Sus scrofa SPG21, Maspardin

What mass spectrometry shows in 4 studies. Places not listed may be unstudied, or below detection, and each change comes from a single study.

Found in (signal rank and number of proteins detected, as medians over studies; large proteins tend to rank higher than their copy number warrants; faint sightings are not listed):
* pituitary gland — rank 2600 of 6400 (1 study)
* anterior pituitary cells — rank 3100 of 6400 (1 study)
* pancreatic ductal organoids — rank 5100 of 8300 (1 study)
* pancreas — rank 4700 of 6900 (1 study)